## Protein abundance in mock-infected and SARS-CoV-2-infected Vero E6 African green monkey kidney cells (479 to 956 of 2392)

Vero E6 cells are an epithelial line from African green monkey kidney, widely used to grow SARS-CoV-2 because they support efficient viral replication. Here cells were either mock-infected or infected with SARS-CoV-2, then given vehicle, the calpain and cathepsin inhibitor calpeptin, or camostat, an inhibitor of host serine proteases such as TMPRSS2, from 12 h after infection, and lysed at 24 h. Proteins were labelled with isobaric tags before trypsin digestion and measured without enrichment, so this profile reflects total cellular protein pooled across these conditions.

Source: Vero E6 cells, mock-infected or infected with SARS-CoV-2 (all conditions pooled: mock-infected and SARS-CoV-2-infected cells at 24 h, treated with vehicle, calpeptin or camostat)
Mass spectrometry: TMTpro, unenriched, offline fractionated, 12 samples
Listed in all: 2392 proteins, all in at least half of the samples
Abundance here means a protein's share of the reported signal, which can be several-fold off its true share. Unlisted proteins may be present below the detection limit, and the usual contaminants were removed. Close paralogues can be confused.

479. Eukaryotic translation initiation factor 4H (EIF4H); 0.046%
480. Dihydrolipoyl dehydrogenase (DLD); 0.046%
481. NADPH--cytochrome P450 reductase (POR); 0.045%
482. Ubiquinol-cytochrome c reductase core protein 1 (UQCRC1); 0.045%
483. Double-strand break repair protein (MRE11); 0.045%
484. Core histone macro-H2A (H2AFY); 0.045%
485. Proteasome subunit alpha type (PSMA2); 0.045%
486. VAMP associated protein B and C (VAPB); 0.045%
487. Proteasome 26S subunit, non-ATPase 3 (PSMD3); 0.045%
488. H1 histone family member X (H1FX); 0.045%
489. Transcription elongation factor A1 (TCEA1); 0.045%
490. Single stranded DNA binding protein 1 (SSBP1); 0.045%
491. Small RNA binding exonuclease protection factor La (SSB); 0.044%
492. HECT domain E3 ubiquitin protein ligase 1 (HECTD1); 0.044%
493. Cytochrome c oxidase subunit 5A (COX5A); 0.044%
494. Ran GTPase activating protein 1 (RANGAP1); 0.044%
495. Apoptotic chromatin condensation inducer 1 (ACIN1); 0.044%
496. Hydroxyacyl-CoA dehydrogenase trifunctional multienzyme complex subunit beta (HADHB); 0.044%
497. Queuosine salvage protein (C9orf64); 0.044%
498. Eukaryotic translation initiation factor 2 subunit alpha (EIF2S1); 0.043%
499. Thioredoxin domain-containing protein (PRDX3); 0.043%
500. Perilipin (PLIN3); 0.043%
501. Endoplasmic reticulum protein 44 (ERP44); 0.043%
502. Importin subunit alpha (KPNA2); 0.043%
503. Leucine aminopeptidase 3 (LAP3); 0.043%
504. Nuclear pore complex protein Nup93 (NUP93); 0.043%
505. Adenylyl cyclase-associated protein (CAP1); 0.043%
506. NADH dehydrogenase [ubiquinone] 1 alpha subcomplex subunit 2 (NDUFA2); 0.043%
507. Ataxin 10 (ATXN10); 0.043%
508. Tyrosine--tRNA ligase (YARS); 0.043%
509. DEAD-box helicase 42 (DDX42); 0.043%
510. Transmembrane protein 43 (TMEM43); 0.043%
511. RALY heterogeneous nuclear ribonucleoprotein (RALY); 0.043%
512. Pescadillo homolog (PES1); 0.043%
513. ER membrane protein complex subunit 1 (EMC1); 0.042%
514. Chromosome 11 open reading frame 58 (C11orf58); 0.042%
515. Calcyclin binding protein (CACYBP); 0.042%
516. Damage specific DNA binding protein 1 (DDB1); 0.042%
517. DnaJ homolog subfamily C member 10 (DNAJC10); 0.042%
518. Proliferation-associated 2G4 (A0A0D9QYW2); 0.042%
519. Dual specificity protein phosphatase (DUSP3); 0.042%
520. Mitochondrial ribosomal protein L2 (MRPL2); 0.042%
521. ATP synthase peripheral stalk subunit OSCP, mitochondrial (A0A0D9SDT2); 0.042%
522. Glyoxalase domain containing 4 (GLOD4); 0.042%
523. Peptidyl-prolyl cis-trans isomerase (PPIF); 0.042%
524. NEDD8-activating enzyme E1 regulatory subunit (NAE1); 0.042%
525. Annexin (ANXA7); 0.041%
526. High mobility group nucleosomal binding domain 4 (HMGN4); 0.041%
527. Poly [ADP-ribose] polymerase (ZC3HAV1); 0.041%
528. Heterogeneous nuclear ribonucleoprotein R (HNRNPR); 0.041%
529. SEC31 homolog A, COPII coat complex component (SEC31A); 0.041%
530. RRM domain-containing protein (A0A0D9RG34); 0.041%
531. 26S proteasome non-ATPase regulatory subunit 1 (PSMD1); 0.041%
532. Acetyl-CoA carboxylase alpha (ACACA); 0.041%
533. Coatomer subunit beta (COPB1); 0.041%
534. ATPase H+ transporting V1 subunit E1 (ATP6V1E1); 0.041%
535. SNW domain containing 1 (SNW1); 0.041%
536. ATP synthase F1 subunit delta (ATP5F1D); 0.041%
537. Nuclear autoantigenic sperm protein (NASP); 0.04%
538. Transmembrane p24 trafficking protein 9 (TMED9); 0.04%
539. Proteasome 26S subunit, non-ATPase 12 (PSMD12); 0.04%
540. SWI/SNF related, matrix associated, actin dependent regulator of chromatin, subfamily a, member 5 (SMARCA5); 0.04%
541. Transcription factor A, mitochondrial (TFAM); 0.04%
542. NADH:ubiquinone oxidoreductase core subunit S1 (NDUFS1); 0.04%
543. Annexin (ANXA11); 0.04%
544. Dolichyl-diphosphooligosaccharide--protein glycosyltransferase subunit 2 (RPN2); 0.04%
545. V-type proton ATPase subunit G (ATP6V1G1); 0.04%
546. Small nuclear ribonucleoprotein U1 subunit 70 (SNRNP70); 0.04%
547. PC4 domain-containing protein (A0A0D9RX68); 0.04%
548. Acyl-CoA synthetase long chain family member 3 (ACSL3); 0.04%
549. Tropomyosin 4 (TPM4); 0.04%
550. Transforming growth factor beta regulator 4 (TBRG4); 0.04%
551. MGS domain-containing protein (A0A0D9RWY2); 0.04%
552. COX6C domain-containing protein (A0A0D9S9R6); 0.04%
553. Dolichyl-diphosphooligosaccharide--protein glycosyltransferase 48 kDa subunit (DDOST); 0.04%
554. DNA-(apurinic or apyrimidinic site) lyase (A0A0D9RVT5); 0.04%
555. Exportin 1 (XPO1); 0.039%
556. Mitochondrial ribosomal protein L3 (MRPL3); 0.039%
557. Peptidylprolyl isomerase (FKBP8); 0.039%
558. Proteasome 26S subunit, non-ATPase 11 (PSMD11); 0.039%
559. Phosphatidylethanolamine-binding protein 1 (A0A0D9S4E1); 0.039%
560. DDB1 and CUL4 associated factor 1 (DCAF1); 0.039%
561. M20_dimer domain-containing protein (ACY1); 0.039%
562. Pre-mRNA processing factor 31 (PRPF31); 0.039%
563. Translocase of outer mitochondrial membrane 70 (TOMM70); 0.039%
564. Thioredoxin reductase 1 (TXNRD1); 0.039%
565. DEAD-box helicase 23 (DDX23); 0.039%
566. Activator of HSP90 ATPase activity 1 (AHSA1); 0.038%
567. Caveolae associated protein 1 (CAVIN1); 0.038%
568. CTP synthase (CTPS1); 0.038%
569. Uridine monophosphate synthetase (UMPS); 0.038%
570. NOC2 like nucleolar associated transcriptional repressor (NOC2L); 0.038%
571. TPD52 like 2 (TPD52L2); 0.038%
572. Superoxide dismutase (SOD2); 0.038%
573. Condensin complex subunit 1 (NCAPD2); 0.038%
574. Structural maintenance of chromosomes protein (SMC4); 0.037%
575. 6-phosphogluconolactonase (PGLS); 0.037%
576. Mitochondrial ribosomal protein S22 (MRPS22); 0.037%
577. Solute carrier family 25 member 24 (SLC25A24); 0.037%
578. Transglutaminase 2 (TGM2); 0.037%
579. Far upstream element binding protein 1 (FUBP1); 0.037%
580. THO complex 3 (THOC3); 0.037%
581. Ubiquitin specific peptidase 9 X-linked (USP9X); 0.037%
582. Scribble planar cell polarity protein (SCRIB); 0.037%
583. 5-3 exoribonuclease (XRN2); 0.037%
584. 60S ribosomal protein L4 (A0A0D9RL86); 0.037%
585. Ras homolog family member A (RHOA); 0.037%
586. G3BP stress granule assembly factor 2 (G3BP2); 0.037%
587. Enhancer of rudimentary homolog (ERH); 0.037%
588. UDP-glucose glycoprotein glucosyltransferase 1 (UGGT1); 0.037%
589. ATP synthase subunit d, mitochondrial (A0A0D9QXA1); 0.037%
590. Phosphoribosyl pyrophosphate synthetase 2 (PRPS2); 0.037%
591. Ubiquitin protein ligase E3 component n-recognin 4 (UBR4); 0.036%
592. ADP ribosylation factor 3 (ARF3); 0.036%
593. inorganic diphosphatase (PPA2); 0.036%
594. Catenin alpha 1 (CTNNA1); 0.036%
595. Golgin B1 (GOLGB1); 0.036%
596. Eukaryotic translation initiation factor 1A Y-linked (EIF1AY); 0.036%
597. Ubiquitin conjugating enzyme E2 I (UBE2I); 0.036%
598. TSR1 ribosome maturation factor (TSR1); 0.036%
599. Citrate synthase (CS); 0.036%
600. Carnosine dipeptidase 2 (CNDP2); 0.036%
601. Translin (TSN); 0.036%
602. Protein kinase cAMP-dependent type II regulatory subunit alpha (PRKAR2A); 0.036%
603. Ribosomal protein L30 (RPL30); 0.035%
604. Glutamine--fructose-6-phosphate transaminase 1 (GFPT1); 0.035%
605. Ribonuclease/angiogenin inhibitor 1 (RNH1); 0.035%
606. Small nuclear ribonucleoprotein E (A0A0D9SBM5); 0.035%
607. TIA1 cytotoxic granule associated RNA binding protein like 1 (TIAL1); 0.035%
608. Aldo-keto reductase family 1 member A1 (AKR1A1); 0.035%
609. N-ethylmaleimide sensitive factor, vesicle fusing ATPase (NSF); 0.035%
610. Serine and arginine rich splicing factor 6 (SRSF6); 0.035%
611. LSM14A mRNA processing body assembly factor (LSM14A); 0.035%
612. Guanine monophosphate synthase (GMPS); 0.035%
613. Eukaryotic translation initiation factor 3 subunit G (EIF3G); 0.035%
614. Solute carrier family 25 member 4 (SLC25A4); 0.035%
615. Aminoacyl tRNA synthetase complex interacting multifunctional protein 1 (AIMP1); 0.035%
616. Electron transfer flavoprotein subunit beta (ETFB); 0.035%
617. Transgelin (TAGLN); 0.035%
618. Zyxin (ZYX); 0.035%
619. UDP-glucose 4-epimerase (GALE); 0.035%
620. Chloride intracellular channel protein (CLIC1); 0.035%
621. Thioredoxin like 1 (TXNL1); 0.035%
622. S100 calcium binding protein A13 (S100A13); 0.035%
623. Transmembrane p24 trafficking protein 4 (TMED4); 0.034%
624. MYB binding protein 1a (MYBBP1A); 0.034%
625. GADD45G interacting protein 1 (GADD45GIP1); 0.034%
626. Thyroid hormone receptor interactor 13 (TRIP13); 0.034%
627. Nucleolar RNA helicase 2 (A0A0D9R5V2); 0.034%
628. Tyrosine-protein phosphatase non-receptor type (PTPN11); 0.034%
629. Thymopoietin (TMPO); 0.034%
630. Polyribonucleotide nucleotidyltransferase 1 (PNPT1); 0.034%
631. Programmed cell death 11 (PDCD11); 0.034%
632. Parkinsonism associated deglycase (PARK7); 0.034%
633. Sodium/potassium-transporting ATPase subunit beta (ATP1B1); 0.034%
634. Death associated protein 3 (DAP3); 0.034%
635. ATPase inhibitor, mitochondrial (A0A0D9S814); 0.034%
636. AP-3 complex subunit beta (AP3B1); 0.034%
637. Proliferation and apoptosis adaptor protein 15 (PEA15); 0.034%
638. RAB14, member RAS oncogene family (RAB14); 0.034%
639. Forkhead box K1 (FOXK1); 0.034%
640. NADH:ubiquinone oxidoreductase core subunit V2 (NDUFV2); 0.034%
641. Cytoplasmic FMR1-interacting protein (CYFIP1); 0.034%
642. Interleukin enhancer-binding factor 2 (A0A0D9S5M6); 0.034%
643. Carbamoyl-phosphate synthetase 2, aspartate transcarbamylase, and dihydroorotase (CAD); 0.033%
644. Programmed cell death 10 (PDCD10); 0.033%
645. ATP binding cassette subfamily F member 1 (ABCF1); 0.033%
646. Ribonucleoside-diphosphate reductase (RRM1); 0.033%
647. Actin-related protein 2/3 complex subunit 4 (ARPC4); 0.033%
648. Actin-related protein 2/3 complex subunit 5 (ARPC5); 0.033%
649. Apoptosis inducing factor mitochondria associated 1 (AIFM1); 0.033%
650. Splicing factor 3b subunit 3 (SF3B3); 0.033%
651. Integrin subunit alpha 3 (ITGA3); 0.033%
652. Hydroxyacyl-CoA dehydrogenase (HADH); 0.033%
653. Tankyrase 1 binding protein 1 (TNKS1BP1); 0.033%
654. Peptidylprolyl isomerase (FKBP5); 0.033%
655. Insulin like growth factor 2 receptor (IGF2R); 0.033%
656. 2,3-cyclic-nucleotide 3-phosphodiesterase (CNP); 0.032%
657. Mesencephalic astrocyte derived neurotrophic factor (MANF); 0.032%
658. Aldehyde dehydrogenase 7 family member A1 (ALDH7A1); 0.032%
659. Vasodilator stimulated phosphoprotein (VASP); 0.032%
660. Insulin degrading enzyme (IDE); 0.032%
661. Mitochondrial ribosome recycling factor (MRRF); 0.032%
662. Large ribosomal subunit protein uL14 (A0A0D9SDR8); 0.032%
663. Complement C1q binding protein (C1QBP); 0.032%
664. EF-hand domain-containing protein (A0A0D9SDP0); 0.032%
665. PPM-type phosphatase domain-containing protein (PPM1B); 0.032%
666. Uncharacterized protein (CHD5); 0.032%
667. 2,4-dienoyl-CoA reductase 1 (DECR1); 0.032%
668. DNA mismatch repair protein (MSH2); 0.032%
669. LanC like 2 (LANCL2); 0.032%
670. Large ribosomal subunit protein uL22 (A0A0D9SC26); 0.032%
671. Protein S100 (S100A16); 0.032%
672. SEC24 homolog C, COPII coat complex component (SEC24C); 0.032%
673. Enoyl-CoA hydratase, short chain 1 (ECHS1); 0.032%
674. ACB domain-containing protein (A0A0D9RVJ2); 0.032%
675. Proteasome 26S subunit, non-ATPase 13 (PSMD13); 0.031%
676. Sec1 family domain containing 1 (SCFD1); 0.031%
677. Mitochondrial ribosomal protein L17 (MRPL17); 0.031%
678. Peptidylprolyl isomerase (FKBP4); 0.031%
679. Flap endonuclease 1 (FEN1); 0.031%
680. Transferrin receptor (TFRC); 0.031%
681. Eukaryotic translation initiation factor 5B (EIF5B); 0.031%
682. Cystathionine beta-synthase (CBS); 0.03%
683. Utrophin (UTRN); 0.03%
684. Uncharacterized protein (A0A0D9R6J8); 0.03%
685. LDL receptor related protein 1 (LRP1); 0.03%
686. Transcription elongation regulator 1 (TCERG1); 0.03%
687. Catenin delta 1 (CTNND1); 0.03%
688. MICOS complex subunit (A0A0D9RAQ7); 0.03%
689. 60S ribosomal protein L36a-like (A0A0D9RRX3); 0.03%
690. UMP-CMP kinase (CMPK1); 0.03%
691. Spliceosome associated factor 3, U4/U6 recycling protein (SART3); 0.03%
692. Regulator of chromosome condensation 2 (RCC2); 0.03%
693. Tripeptidyl peptidase 2 (TPP2); 0.03%
694. Mitochondrial ribosomal protein S7 (MRPS7); 0.03%
695. VRK serine/threonine kinase 1 (VRK1); 0.03%
696. Histone H2A (A0A0D9S9R8); 0.03%
697. F-actin-capping protein subunit alpha (CAPZA2); 0.03%
698. Large ribosomal subunit protein uL30 (A0A0D9QUU0); 0.03%
699. TRASH domain-containing protein (A0A0D9SAP5); 0.03%
700. Adaptor protein, phosphotyrosine interacting with PH domain and leucine zipper 1 (APPL1); 0.03%
701. Prolyl 4-hydroxylase subunit alpha 1 (P4HA1); 0.03%
702. WD repeat domain 75 (WDR75); 0.03%
703. Calpain 1 (CAPN1); 0.03%
704. Small nuclear ribonucleoprotein Sm D3 (SNRPD3); 0.029%
705. Small nuclear ribonucleoprotein-associated protein (SNRPB); 0.029%
706. Isocitrate dehydrogenase (IDH3G); 0.029%
707. Vacuolar protein sorting 4 homolog B (VPS4B); 0.029%
708. HECT, UBA and WWE domain containing E3 ubiquitin protein ligase 1 (HUWE1); 0.029%
709. Insulin like growth factor binding protein 3 (IGFBP3); 0.029%
710. Family with sequence similarity 120A (FAM120A); 0.029%
711. Mitochondrial ribosomal protein S21 (MRPS21); 0.029%
712. Pleiotropic regulator 1 (PLRG1); 0.029%
713. NOP58 ribonucleoprotein (NOP58); 0.029%
714. Fibrillarin (FBL); 0.029%
715. RAB5B, member RAS oncogene family (RAB5B); 0.029%
716. Charged multivesicular body protein 4B (CHMP4B); 0.029%
717. Cell cycle and apoptosis regulator 2 (CCAR2); 0.029%
718. Cytochrome b-c1 complex subunit Rieske, mitochondrial (UQCRFS1); 0.029%
719. ATP synthase peripheral stalk-membrane subunit b (ATP5PB); 0.029%
720. Large ribosomal subunit protein uL29m (A0A0D9RKR3); 0.029%
721. Peptidylprolyl isomerase domain and WD repeat containing 1 (PPWD1); 0.029%
722. SWI/SNF related, matrix associated, actin dependent regulator of chromatin subfamily c member 1 (SMARCC1); 0.029%
723. G1 to S phase transition 1 (GSPT1); 0.029%
724. U2 snRNP auxiliary factor large subunit (U2AF2); 0.029%
725. Sorting nexin 6 (SNX6); 0.029%
726. Small ribosomal subunit protein uS14 (RPS29); 0.029%
727. Sequestosome 1 (SQSTM1); 0.028%
728. Myosin light chain kinase (MYLK); 0.028%
729. Regulator of solute carriers 1 (RSC1A1); 0.028%
730. DNA helicase (MCM5); 0.028%
731. Malectin (MLEC); 0.028%
732. N(alpha)-acetyltransferase 25, NatB auxiliary subunit (NAA25); 0.028%
733. Peroxiredoxin 2 (PRDX2); 0.028%
734. DNA polymerase (POLD1); 0.028%
735. Stathmin (STMN1); 0.028%
736. Insulin like growth factor 2 mRNA binding protein 3 (IGF2BP3); 0.028%
737. NADPH:adrenodoxin oxidoreductase, mitochondrial (FDXR); 0.028%
738. RAN binding protein 3 (RANBP3); 0.028%
739. small monomeric GTPase (A0A0D9R7C5); 0.028%
740. Eukaryotic translation initiation factor 4E (EIF4E); 0.028%
741. Regulator of chromosome condensation 1 (RCC1); 0.028%
742. Cathepsin L (CTSL); 0.028%
743. Eukaryotic translation initiation factor 4 gamma 2 (EIF4G2); 0.028%
744. RAS like proto-oncogene A (RALA); 0.028%
745. SEC22 homolog B, vesicle trafficking protein (gene/pseudogene) (SEC22B); 0.028%
746. ADP ribosylation factor GTPase activating protein 2 (ARFGAP2); 0.028%
747. Cyclin G associated kinase (GAK); 0.028%
748. Plexin B2 (PLXNB2); 0.028%
749. Centrosomal protein 170 (CEP170); 0.028%
750. Coactosin like F-actin binding protein 1 (COTL1); 0.028%
751. Biliverdin reductase B (BLVRB); 0.028%
752. U2 small nuclear RNA auxiliary factor 1 (U2AF1); 0.028%
753. FLII actin remodeling protein (FLII); 0.028%
754. Leukotriene A(4) hydrolase (LTA4H); 0.027%
755. Signal peptidase complex subunit 3 (SPCS3); 0.027%
756. Adaptor related protein complex 2 subunit mu 1 (AP2M1); 0.027%
757. Stromal cell derived factor 4 (SDF4); 0.027%
758. EH domain containing 4 (EHD4); 0.027%
759. Coatomer subunit epsilon (COPE); 0.027%
760. 40S ribosomal protein S12 (A0A0D9RVW4); 0.027%
761. WASH complex subunit 5 (WASHC5); 0.027%
762. Glucosidase II alpha subunit (GANAB); 0.027%
763. Prefoldin subunit 1 (PFDN1); 0.027%
764. HDGF like 2 (HDGFL2); 0.027%
765. Pinin, desmosome associated protein (PNN); 0.027%
766. N-acetylglucosamine-6-sulfatase (GNS); 0.027%
767. Malic enzyme (ME2); 0.027%
768. Thyroid hormone receptor associated protein 3 (THRAP3); 0.027%
769. Protein phosphatase 1 regulatory subunit (PPP1R12A); 0.027%
770. DET1 and DDB1 associated 1 (DDA1); 0.027%
771. DNA fragmentation factor subunit alpha (DFFA); 0.027%
772. ADP ribosylation factor like GTPase 8B (ARL8B); 0.027%
773. Nicotinamide nucleotide transhydrogenase (NNT); 0.027%
774. PDZ and LIM domain 7 (PDLIM7); 0.027%
775. Rho guanine nucleotide exchange factor 1 (ARHGEF1); 0.027%
776. LUC7 like 2, pre-mRNA splicing factor (LUC7L2); 0.026%
777. SH3 domain containing GRB2 like, endophilin B1 (SH3GLB1); 0.026%
778. Ras homolog family member C (RHOC); 0.026%
779. G protein nucleolar 3 (GNL3); 0.026%
780. Cytoplasmic linker associated protein 1 (CLASP1); 0.026%
781. La ribonucleoprotein domain family member 1 (LARP1); 0.026%
782. Glypican 4 (GPC4); 0.026%
783. Argininosuccinate synthase (A0A0D9RQG6); 0.026%
784. OPA1 mitochondrial dynamin like GTPase (OPA1); 0.026%
785. Glutathione hydrolase (A0A0D9REB3); 0.026%
786. Procollagen-lysine,2-oxoglutarate 5-dioxygenase 3 (PLOD3); 0.026%
787. EH domain containing 1 (EHD1); 0.026%
788. Cofilin 2 (CFL2); 0.026%
789. Acetyl-CoA acyltransferase 2 (ACAA2); 0.026%
790. Retinoic acid induced 14 (RAI14); 0.026%
791. High mobility group protein B1 (A0A0D9SB94); 0.026%
792. Syntaxin 7 (STX7); 0.026%
793. Anillin actin binding protein (ANLN); 0.026%
794. Acyl-CoA thioesterase 9 (ACOT9); 0.026%
795. Replication factor C subunit 4 (RFC4); 0.026%
796. KH RNA binding domain containing, signal transduction associated 1 (KHDRBS1); 0.026%
797. Nucleolar GTP-binding protein 1 (GTPBP4); 0.026%
798. Serine palmitoyltransferase long chain base subunit 1 (SPTLC1); 0.026%
799. Mitochondrial ribosomal protein L37 (MRPL37); 0.026%
800. Pleckstrin homology domain containing A5 (PLEKHA5); 0.025%
801. Platelet activating factor acetylhydrolase 1b regulatory subunit 1 (PAFAH1B1); 0.025%
802. Rho/Rac guanine nucleotide exchange factor 2 (ARHGEF2); 0.025%
803. YTH N6-methyladenosine RNA binding protein 1 (YTHDF1); 0.025%
804. PX domain-containing protein (A0A0D9SAS7); 0.025%
805. Ribosome biogenesis regulatory protein (RRS1); 0.025%
806. Heat shock protein family B (small) member 1 (HSPB1); 0.025%
807. Stomatin like 2 (STOML2); 0.025%
808. RAN binding protein 2 (RANBP2); 0.025%
809. Proteasome 26S subunit, non-ATPase 14 (PSMD14); 0.025%
810. N(alpha)-acetyltransferase 10, NatA catalytic subunit (NAA10); 0.025%
811. Coiled-coil domain containing 9 (CCDC9); 0.025%
812. Dihydrolipoamide acetyltransferase component of pyruvate dehydrogenase complex (PDHX); 0.025%
813. Serine/threonine-protein phosphatase 2A 56 kDa regulatory subunit (PPP2R5E); 0.025%
814. Rab GDP dissociation inhibitor (GDI1); 0.025%
815. Proteasome subunit beta (PSMB2); 0.025%
816. SH3 domain containing GRB2 like 1, endophilin A2 (SH3GL1); 0.025%
817. Glycylpeptide N-tetradecanoyltransferase (NMT1); 0.025%
818. TAR DNA-binding protein 43 (A0A0D9S8N2); 0.025%
819. Purine rich element binding protein A (PURA); 0.025%
820. Dystonin (DST); 0.025%
821. Pyr_redox_2 domain-containing protein (SQOR); 0.025%
822. Nucleolar protein 9 (NOL9); 0.025%
823. CWF19 like cell cycle control factor 1 (CWF19L1); 0.024%
824. Cytoskeleton associated protein 5 (CKAP5); 0.024%
825. Signal recognition particle 14 kDa protein (A0A0D9R4K6); 0.024%
826. Aspartyl aminopeptidase (DNPEP); 0.024%
827. Large ribosomal subunit protein eL39 (A0A0D9SEF9); 0.024%
828. Phosphogluconate dehydrogenase (PGD); 0.024%
829. Small ribosomal subunit protein eS28 (A0A0D9SAC9); 0.024%
830. PDZ and LIM domain 4 (PDLIM4); 0.024%
831. Ubiquitin carboxyl-terminal hydrolase (USP14); 0.024%
832. Trio Rho guanine nucleotide exchange factor (TRIO); 0.024%
833. WD repeat domain 33 (WDR33); 0.024%
834. PDZ domain containing 8 (PDZD8); 0.024%
835. NAC alpha domain containing (NACAD); 0.024%
836. Signal sequence receptor subunit 4 (SSR4); 0.024%
837. FMR1 autosomal homolog 1 (FXR1); 0.024%
838. Ubiquitin recognition factor in ER associated degradation 1 (UFD1); 0.024%
839. Ecm29 proteasome adaptor and scaffold (ECPAS); 0.024%
840. Pyruvate dehydrogenase E1 component subunit beta (PDHB); 0.024%
841. NADH:ubiquinone oxidoreductase subunit B10 (NDUFB10); 0.024%
842. Decapping enzyme, scavenger (DCPS); 0.024%
843. SURF6 domain-containing protein (A0A0D9RRQ8); 0.024%
844. Tumor protein p53 binding protein 2 (TP53BP2); 0.024%
845. Proteasome subunit beta (PSMB3); 0.024%
846. Guanidinoacetate N-methyltransferase (GAMT); 0.024%
847. BCL2 like 1 (BCL2L1); 0.024%
848. Acetyl-CoA acetyltransferase 1 (ACAT1); 0.024%
849. Dihydrolipoamide S-succinyltransferase (DLST); 0.023%
850. Aldedh domain-containing protein (A0A0D9REE3); 0.023%
851. Cysteine rich protein 2 (CRIP2); 0.023%
852. NudC domain containing 2 (NUDCD2); 0.023%
853. Nucleoporin 153 (NUP153); 0.023%
854. 5-nucleotidase, cytosolic II (NT5C2); 0.023%
855. Dynamin 2 (DNM2); 0.023%
856. Lamin B receptor (LBR); 0.023%
857. Solute carrier family 25 member 13 (SLC25A13); 0.023%
858. DNA polymerase delta interacting protein 3 (POLDIP3); 0.023%
859. NADH:ubiquinone oxidoreductase subunit S4 (NDUFS4); 0.023%
860. Nucleolar protein 6 (NOL6); 0.023%
861. Protein kinase C (PRKCA); 0.023%
862. Thioredoxin related transmembrane protein 1 (TMX1); 0.023%
863. Sorting nexin 2 (SNX2); 0.023%
864. Taxilin alpha (TXLNA); 0.023%
865. ATP binding cassette subfamily E member 1 (ABCE1); 0.023%
866. Isocitrate dehydrogenase (IDH2); 0.023%
867. Calponin (A0A0D9SC47); 0.023%
868. Proteasome subunit alpha type (PSMA5); 0.023%
869. Sad1 and UNC84 domain containing 1 (SUN1); 0.023%
870. Emerin (EMD); 0.023%
871. Protein S100 (A0A0D9S9C5); 0.023%
872. Anion exchange protein (SLC4A4); 0.023%
873. Branched-chain-amino-acid aminotransferase (BCAT2); 0.023%
874. UTP20 small subunit processome component (UTP20); 0.023%
875. COP9 signalosome complex subunit 6 (COPS6); 0.023%
876. Cold shock domain containing E1 (CSDE1); 0.023%
877. COP9 signalosome subunit 2 (COPS2); 0.023%
878. Ubiquitin carboxyl-terminal hydrolase (USP15); 0.022%
879. Thimet oligopeptidase 1 (THOP1); 0.022%
880. Ribosomal L24 domain containing 1 (RSL24D1); 0.022%
881. Adhesion regulating molecule 1 (ADRM1); 0.022%
882. BCS1 homolog, ubiquinol-cytochrome c reductase complex chaperone (BCS1L); 0.022%
883. Galactokinase 2 (GALK2); 0.022%
884. Host cell factor C1 (HCFC1); 0.022%
885. Serine/threonine kinase 24 (STK24); 0.022%
886. Mitochondrial ribosomal protein S26 (MRPS26); 0.022%
887. Protein phosphatase, Mg2+/Mn2+ dependent 1G (PPM1G); 0.022%
888. Nucleolar protein 10 (NOL10); 0.022%
889. MALT1 paracaspase (MALT1); 0.022%
890. Carbonyl reductase 1 (CBR1); 0.022%
891. Midasin (A0A0D9RXI5); 0.022%
892. Sperm associated antigen 9 (SPAG9); 0.022%
893. Structural maintenance of chromosomes flexible hinge domain containing 1 (SMCHD1); 0.022%
894. VPS26, retromer complex component A (VPS26A); 0.022%
895. CDV3 homolog (CDV3); 0.022%
896. Early endosome antigen 1 (EEA1); 0.022%
897. KOW domain-containing protein (A0A0D9SCB8); 0.022%
898. Arp2/3 complex 34 kDa subunit (ARPC2); 0.022%
899. Obg like ATPase 1 (OLA1); 0.022%
900. QKI, KH domain containing RNA binding (QKI); 0.022%
901. Thymidylate synthetase (TYMS); 0.022%
902. G protein pathway suppressor 1 (GPS1); 0.022%
903. Proteasome 26S subunit, non-ATPase 6 (PSMD6); 0.022%
904. Developmentally regulated GTP binding protein 1 (DRG1); 0.022%
905. DAZ associated protein 1 (DAZAP1); 0.022%
906. Non-SMC condensin I complex subunit G (NCAPG); 0.022%
907. Clathrin interactor 1 (CLINT1); 0.022%
908. FMR1 autosomal homolog 2 (FXR2); 0.021%
909. Tumor protein, translationally-controlled 1 (TPT1); 0.021%
910. RNA-binding protein NOB1 (NOB1); 0.021%
911. Metadherin (MTDH); 0.021%
912. Chromosome segregation 1 like (CSE1L); 0.021%
913. RAB35, member RAS oncogene family (RAB35); 0.021%
914. BMS1 ribosome biogenesis factor (BMS1); 0.021%
915. SAM_MT_RSMB_NOP domain-containing protein (NOP2); 0.021%
916. Acetoacetyl-CoA synthetase (AACS); 0.021%
917. PHD finger protein 5A (PHF5A); 0.021%
918. Gasdermin D (GSDMD); 0.021%
919. Dipeptidyl peptidase 3 (DPP3); 0.021%
920. Tyrosine 3-monooxygenase/tryptophan 5-monooxygenase activation protein eta (YWHAH); 0.021%
921. Phenylalanyl-tRNA synthetase subunit alpha (FARSA); 0.021%
922. GRB10 interacting GYF protein 2 (GIGYF2); 0.021%
923. Tubulin tyrosine ligase like 12 (TTLL12); 0.021%
924. Cullin 1 (CUL1); 0.021%
925. RAB18, member RAS oncogene family (RAB18); 0.021%
926. ER membrane protein complex subunit 3 (EMC3); 0.021%
927. Vesicle amine transport 1 (VAT1); 0.021%
928. Integrin subunit alpha V (ITGAV); 0.021%
929. Endosulfine alpha (ENSA); 0.021%
930. IMP U3 small nucleolar ribonucleoprotein 4 (IMP4); 0.021%
931. Calcium homeostasis endoplasmic reticulum protein (CHERP); 0.021%
932. Methionine aminopeptidase (METAP1); 0.021%
933. Twinfilin actin binding protein 1 (TWF1); 0.021%
934. Aminoacyl tRNA synthetase complex interacting multifunctional protein 2 (AIMP2); 0.021%
935. Nucleolar protein 7 (NOL7); 0.021%
936. CLIP-associating protein 1 (CLASP2); 0.021%
937. Polypeptide N-acetylgalactosaminyltransferase (GALNT2); 0.021%
938. Nucleobindin 2 (NUCB2); 0.021%
939. Catalase (CAT); 0.021%
940. DNA ligase (LIG1); 0.021%
941. Prostaglandin E synthase 2 (PTGES2); 0.021%
942. Nicotinate phosphoribosyltransferase (NAPRT); 0.021%
943. LSM6 homolog, U6 small nuclear RNA and mRNA degradation associated (LSM6); 0.021%
944. K Homology domain-containing protein (A0A0D9QZK8); 0.021%
945. ELM2 and Myb/SANT domain containing 1 (ELMSAN1); 0.021%
946. NADH:ubiquinone oxidoreductase subunit A13 (NDUFA13); 0.02%
947. Plastin 3 (PLS3); 0.02%
948. V-type proton ATPase subunit C (ATP6V1C1); 0.02%
949. Ribonucloprotein (SNU13); 0.02%
950. RNA binding motif protein 39 (RBM39); 0.02%
951. EBNA1 binding protein 2 (EBNA1BP2); 0.02%
952. RB transcriptional corepressor 1 (RB1); 0.02%
953. Methionine aminopeptidase 2 (METAP2); 0.02%
954. Dynein light intermediate chain (DYNC1LI1); 0.02%
955. Ribosomal protein L32 (A0A0D9SC51); 0.02%
956. Signal recognition particle subunit SRP68 (SRP68); 0.02%